**Homo sapiens ARPIN, Arpin (entries 1 to 218 of 436)**

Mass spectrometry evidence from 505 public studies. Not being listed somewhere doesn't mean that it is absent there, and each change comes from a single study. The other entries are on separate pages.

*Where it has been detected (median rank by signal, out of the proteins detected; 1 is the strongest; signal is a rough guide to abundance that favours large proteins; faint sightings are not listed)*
• rectal cancer	#590 of 4000 (1 study)
• Merkel cell carcinoma xenograft tumor (Homo sapiens with Mus musculus)	#1200 of 11000 (1 study)
• Hs 578T cells	#1100 of 5500 (1 study)
• Mast97 cells	#1400 of 8700 (1 study)
• transplanted colon organoids	#1000 of 4700 (1 study)
• MAST109 cells	#1500 of 8700 (1 study)
• K029A cells	#1400 of 6600 (1 study)
• lung endothelial cells	#1600 of 8500 (1 study)
• prostate cancer organoids	#1500 of 7100 (1 study)
• foreskin fibroblasts	#1500 of 7200 (1 study)
• neural retina	#520 of 810 (1 study)
• DAOY cells	#1500 of 7000 (1 study)
• exocrine pancreas	#1400 of 5800 (2 studies)
• kidney endothelial cells	#1700 of 8500 (1 study)
• iPSC-derived astrocytes (Homo sapiens with JC polyomavirus)	#1700 of 7600 (1 study)
• iPSC-derived astrocytes	#1600 of 6900 (2 studies, 1100 to 2100)
• brain endothelial cells	#1800 of 8500 (1 study)
• colon goblet cells	#1600 of 6800 (1 study)
• MRC-5 cells	#1200 of 3500 (1 study)
• motor cortex	#1100 of 3000 (1 study)
• liver endothelial cells	#1900 of 8400 (1 study)
• telencephalic organoids	#1600 of 5900 (1 study)
• iPSC-derived microglia	#1500 of 4800 (4 studies, 1200 to 2100)
• head and neck squamous cell carcinoma tumor	#2000 of 9200 (1 study)
• tear fluid	#1200 of 3000 (5 studies, 980 to 1500)
• double-positive cells	#1600 of 5800 (1 study)
• VCaP cells	#1700 of 6300 (2 studies, 1100 to 2400)
• HT-29 cells	#2100 of 9100 (3 studies, 1900 to 3400)
• fibroblasts (Homo sapiens with Murine respirovirus)	#1900 of 7300 (1 study)
• Purkinje cells	#1300 of 3400 (1 study)
• KCNR cells	#2100 of 8700 (1 study)
• cardiac endothelial cells	#2100 of 8400 (1 study)
• bronchoalveolar lavage fluid	#1500 of 4600 (1 study)
• iPSC-derived neural cells	#2100 of 8300 (1 study)
• HFFF-TERT fibroblasts (Homo sapiens with human cytomegalovirus)	#2000 of 7300 (1 study)
• neurons	#1800 of 5800 (1 study)
• midbrain organoids	#1900 of 6300 (1 study)
• exocrine pancreas parenchyma	#1200 of 2500 (1 study)
• blood outgrowth endothelial cells	#2200 of 8300 (1 study)
• articular chondrocytes	#2100 of 7200 (1 study)
• breast tumor	#1900 of 5800 (2 studies, 1500 to 2200)
• dorsolateral prefrontal cortex	#1300 of 2800 (1 study)
• NCI-H292 cells	#1900 of 6000 (1 study)
• PSN1 cells	#2400 of 8900 (1 study)
• LNCaP AI cells	#2100 of 6700 (1 study)
• T47D cells	#1900 of 5700 (4 studies, 930 to 4300)
• LM2 cells	#2200 of 7400 (1 study)
• A549 cells (Homo sapiens with Severe acute respiratory syndrome coronavirus 2)	#2000 of 6000 (2 studies, 1600 to 2300)
• cerebral organoids	#2100 of 6800 (5 studies, 1700 to 3200)
• SK-N-SH cells (Homo sapiens with Severe acute respiratory syndrome coronavirus 2)	#1800 of 4600 (1 study)
• liver metastasis	#2200 of 7000 (1 study)
• Ishikawa cells	#2200 of 6800 (1 study)
• jejunal enterocytes	#2100 of 6200 (1 study)
• A549-hACE2 cells	#2100 of 6700 (1 study)
• lung	#1900 of 5300 (4 studies, 1800 to 2200)
• A549-hACE2 cells (Homo sapiens with Severe acute respiratory syndrome coronavirus 2)	#2200 of 6700 (1 study)
• colon organoids	#1800 of 4800 (2 studies, 1400 to 2300)
• embryoid bodies	#2300 of 7200 (1 study)
• tumor interstitial fluid	#1300 of 2200 (1 study)
• sperm	#1900 of 5000 (3 studies, 1400 to 3900)
• retinal pigment epithelium	#2300 of 7100 (1 study)
• BT-549 cells	#2300 of 7000 (3 studies, 1900 to 4800)
• skin	#2000 of 5200 (3 studies, 1700 to 2200)
• cartilage chondrocytes	#1500 of 3100 (1 study)
• epithelium overlying fibroblastic foci	#1400 of 2500 (1 study)
• small airway	#1400 of 2600 (1 study)
• cerebral cortex	#2200 of 6200 (2 studies, 1800 to 2500)
• A549 cells	#2400 of 7200 (17 studies, middle half 2100 to 3300)
• A549 cells (Homo sapiens with Influenza B virus)	#2000 of 5300 (1 study)
• DU145 cells	#2200 of 6200 (2 studies)
• monocyte-derived macrophages	#2000 of 5000 (6 studies, 1700 to 2300)
• aortic endothelial cells	#2200 of 6100 (2 studies, 1800 to 2600)
• tumor	#2200 of 6200 (1 study)
• subcutaneous adipose tissue	#2000 of 4800 (2 studies, 1700 to 2300)
• bone marrow stromal stem cells	#1700 of 3700 (1 study)
• differentiated neurons	#1600 of 3200 (1 study)
• 22Rv1 cells	#2200 of 5600 (4 studies, 1400 to 3400)
• LS180 cells	#3000 of 11000 (1 study)
• breast	#2200 of 5900 (1 study)
• teratoma	#1700 of 3400 (1 study)
• pleura	#2200 of 5500 (1 study)
• prefrontal cortex	#2700 of 8500 (1 study)
• LGG275 astrocytoma cells	#2100 of 5300 (1 study)
• SK-MEL-239 cells	#2000 of 4700 (1 study)
• ovarian tumor	#2500 of 7300 (3 studies, 2300 to 3900)
• GP2d cells	#2300 of 6200 (1 study)
• iPSC-derived midbrain dopaminergic neurons	#2500 of 6800 (2 studies, 2100 to 2800)
• melanoma	#2400 of 6100 (2 studies, 1600 to 3100)
• HUVEC	#2800 of 8500 (3 studies, 1700 to 3800)
• mesenchymal stem cells	#2500 of 6900 (2 studies, 2100 to 3000)
• stem cell-derived islets	#2100 of 4700 (1 study)
• epidermis of skin equivalent	#1800 of 3700 (1 study)
• honeycomb cyst airway	#1800 of 3500 (1 study)
• pericytes (Homo sapiens with Severe acute respiratory syndrome coronavirus 2)	#2500 of 6500 (1 study)
• SK-BR-3 cells	#2300 of 5700 (2 studies, 1900 to 2700)
• testis	#2400 of 5700 (1 study)
• SUM159PT cells	#2500 of 6400 (3 studies, 2500 to 4200)
• mesangial cells	#2600 of 6800 (1 study)
• A549 cells (Homo sapiens with Influenza A virus)	#2600 of 7100 (4 studies, 2100 to 4200)
• LX-2 cells	#2700 of 7300 (2 studies, 1500 to 3900)
• synovial fibroblasts	#2000 of 4100 (2 studies, 970 to 3000)
• stem cell-derived cerebral organoids	#2400 of 5600 (1 study)
• pancreatic islets	#2300 of 5200 (2 studies, 2200 to 2400)
• kidney tubules	#2200 of 5000 (1 study)
• KM12C cells	#2600 of 6800 (1 study)
• iPSC-derived macrophages	#2300 of 5300 (3 studies, 2300 to 4000)
• HLE-B3 cells	#2200 of 4600 (1 study)
• kidney organoids	#1900 of 3500 (1 study)
• HFFF2 cells	#2600 of 6700 (1 study)
• SK-OV-3 cells	#2200 of 4800 (3 studies, 2200 to 3000)
• MDA-MB-231-LM2 cells	#2400 of 5600 (1 study)
• brain	#2300 of 4900 (4 studies, 1800 to 3200)
• glioblastoma tumor	#1800 of 3100 (1 study)
• prostate tumor orthograft (Homo sapiens with Mus musculus)	#1800 of 3100 (1 study)
• prostate cancer cells	#3200 of 9600 (1 study)
• mitral valve	#1800 of 3000 (1 study)
• pancreatic neuroendocrine neoplasm	#2700 of 7000 (1 study)
• nasal epithelium ALI culture	#2100 of 4300 (1 study)
• Ewing sarcoma xenograft tumors (Homo sapiens with Mus musculus)	#2400 of 5600 (1 study)
• dermal fibroblasts	#2500 of 5800 (7 studies, 2400 to 3300)
• colorectal adenoma	#2400 of 5200 (2 studies, 1600 to 3200)
• iPSC-derived dopaminergic neurons	#3100 of 8800 (1 study)
• pancreas	#2400 of 5400 (4 studies, 980 to 3100)
• kidney	#2200 of 4500 (3 studies, 1400 to 2600)
• cultured adipocytes	#2600 of 6000 (1 study)
• pericytes (Homo sapiens with Human immunodeficiency virus 1 with Severe acute respiratory syndrome coronavirus 2)	#2700 of 6500 (1 study)
• temporal cortex	#2300 of 4800 (2 studies, 2200 to 2400)
• microglia	#2800 of 7200 (1 study)
• BT-20 cells	#3000 of 8100 (1 study)
• nasal epithelium ALI culture (Homo sapiens with Severe acute respiratory syndrome coronavirus 2)	#2200 of 4300 (1 study)
• NCI-H1568 cells	#2800 of 7200 (1 study)
• HFFF-TERT fibroblasts	#2800 of 6900 (2 studies, 2100 to 3500)
• neuroepithelial stem cells	#1900 of 3200 (1 study)
• cerebellum	#2100 of 3700 (1 study)
• brain organoids (Homo sapiens with Oropouche virus)	#2500 of 5200 (1 study)
• frontal cortex	#2200 of 4100 (3 studies, 2200 to 2300)
• cancer cell lines	#2800 of 6900 (2 studies, 2400 to 3300)
• LPS141 cells	#2800 of 6600 (1 study)
• enteroids	#2700 of 6300 (1 study)
• Flp-In T-REx 293 cells	#3100 of 8300 (1 study)
• H441 cells	#3000 of 7700 (2 studies, 2500 to 3600)
• mammary epithelial and breast cancer cell lines	#2300 of 4300 (1 study)
• HFFF-TERT fibroblasts (Homo sapiens with Vaccinia virus)	#2900 of 6900 (2 studies, 2200 to 3600)
• HEK293T cells	#2700 of 5800 (27 studies, middle half 2000 to 3600)
• LS174T cells	#2700 of 6000 (1 study)
• jejunal mucosa	#2800 of 6400 (1 study)
• adrenal gland	#2900 of 6900 (2 studies, 2800 to 3100)
• AC16 cells (Homo sapiens with Severe acute respiratory syndrome coronavirus 2)	#2300 of 4400 (1 study)
• endothelial colony forming cells	#3300 of 8300 (1 study)
• RKO cells	#3000 of 7100 (2 studies, 2900 to 3100)
• colorectal tumor	#3200 of 8000 (2 studies, 2400 to 4000)
• keratinocytes	#2200 of 3800 (1 study)
• SH-SY5Y cells	#3300 of 8400 (9 studies, middle half 2800 to 3800)
• U2OS cells	#3000 of 7000 (10 studies, middle half 2600 to 3300)
• THP-1 macrophages	#2400 of 4500 (2 studies, 1300 to 3500)
• luminal progenitor cells	#2800 of 5800 (1 study)
• iPSC-derived neurons	#3200 of 8100 (3 studies, 2900 to 4400)
• metastatic pancreatic ductal adenocarcinoma tumor	#3000 of 7000 (1 study)
• 1BR3-hTERT cells	#3100 of 7400 (1 study)
• cortical organoids	#2600 of 4900 (3 studies, 2400 to 3100)
• BT-474 cells	#2800 of 5800 (4 studies, 1500 to 4000)
• brainstem	#2300 of 4000 (1 study)
• CaOV3 cells	#2600 of 5000 (1 study)
• fibroblasts	#2500 of 4700 (3 studies, 1900 to 3000)
• SW620 cells	#3000 of 6800 (3 studies, 3000 to 3500)
• SK-N-BE(2) cells	#3000 of 6600 (2 studies, 2100 to 3800)
• skin organoid epidermis	#3100 of 7100 (1 study)
• synovial membrane	#3100 of 7000 (1 study)
• choroid plexus organoids	#3000 of 6300 (1 study)
• spleen	#2100 of 3200 (1 study)
• kidney tubulointerstitium	#3100 of 6800 (1 study)
• pericytes	#3000 of 6500 (1 study)
• thoracic aorta	#3100 of 6800 (1 study)
• substantia nigra	#2700 of 5000 (2 studies, 2400 to 3000)
• neural progenitor cells	#3200 of 7300 (3 studies, 1300 to 5000)
• hippocampus	#2500 of 4200 (3 studies, 2400 to 3200)
• A431/CCKBR cells	#2300 of 3500 (1 study)
• macrophages	#2400 of 3900 (1 study)
• LS1034 cells	#3400 of 7900 (1 study)
• Huh7 cells (Homo sapiens with Severe acute respiratory syndrome coronavirus 2)	#2900 of 5900 (2 studies, 2100 to 3800)
• iPSC-derived midbrain progenitor cells	#3100 of 6700 (1 study)
• heart	#2500 of 4400 (1 study)
• Huh7 cells (Homo sapiens with SARS coronavirus)	#3100 of 6500 (1 study)
• Caco-2 cells	#3000 of 6000 (2 studies, 2600 to 3400)
• intestinal organoid monolayers (Homo sapiens with microbial community)	#3100 of 6300 (1 study)
• left atrium	#2800 of 5300 (1 study)
• colon mucosa	#2600 of 4600 (2 studies, 2400 to 2900)
• medulloblastoma	#3400 of 7700 (2 studies, 3200 to 3600)
• induced pluripotent stem cells	#3400 of 7500 (4 studies, 3300 to 4900)
• MDA-MB-468 cells	#3200 of 6700 (3 studies, 2500 to 3300)
• NCI-H660 cells	#3800 of 9500 (1 study)
• right atrium	#2800 of 5200 (2 studies, 2700 to 3000)
• iPSC-derived cardiomyocytes	#3600 of 8800 (2 studies, 2900 to 4400)
• SNU-C5 cells (Homo sapiens with Escherichia coli)	#3700 of 9100 (1 study)
• ovarian carcinoma	#2600 of 4400 (1 study)
• OMM2.5 cells	#2300 of 3400 (1 study)
• iPSC-derived neuronal cells	#3500 of 7600 (1 study)
• MCF10A cells	#3300 of 6800 (4 studies, 550 to 3700)
• pancreatic stroma	#3000 of 5300 (1 study)
• MFM223 and MDA-MB-231 cells	#3400 of 6900 (1 study)
• SNU-C5 cells	#3600 of 8000 (1 study)
• Panc 10.05 cells	#3000 of 5500 (1 study)
• jejunal enteroids	#3300 of 6700 (1 study)
• A549-ACE2 cells (Homo sapiens with Severe acute respiratory syndrome coronavirus 2)	#3000 of 5400 (2 studies, 2700 to 3300)
• medulloblastoma tumor	#3700 of 8300 (1 study)
• A375 cells	#3400 of 6800 (7 studies, 2100 to 4200)
• myocardium	#3200 of 6000 (1 study)
• HEK293 cells	#3500 of 7100 (26 studies, middle half 2500 to 4100)
• carotid atherosclerotic plaque	#2700 of 4400 (1 study)
• NT2-D1 cells	#2900 of 4800 (1 study)
• OVCAR-8 cells	#3300 of 6300 (2 studies, 3000 to 3500)
• 293T cells (Homo sapiens with Severe acute respiratory syndrome coronavirus 2)	#3600 of 7600 (1 study)
• 293T cells	#3600 of 7600 (1 study)
• MCF7 and T47D cells	#3600 of 7400 (1 study)
• cancer-associated fibroblasts	#3400 of 6700 (2 studies, 2900 to 3900)
• esophagus	#2800 of 4700 (2 studies, 1900 to 3800)
• differentiated neural progenitor cells	#3200 of 5900 (1 study)
• left ventricle	#2900 of 5000 (3 studies, 2000 to 3000)